**Xlr4a – X-linked lymphocyte-regulated 4A, Mus musculus [A2BI40]**

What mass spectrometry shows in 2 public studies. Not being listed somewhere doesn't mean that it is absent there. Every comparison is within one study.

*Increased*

4 weeks vs 1 week of age — brain of C57BL/6J mice — 4.7-fold (n=9)
4 weeks vs 1 week of age — kidney of C57BL/6J mice — 2.6-fold (n=10)

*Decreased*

Stra8-Cre Rnu11 (U11 snRNA) knockout vs control — testes of postnatal day 14 mice — 1.9-fold (n=3)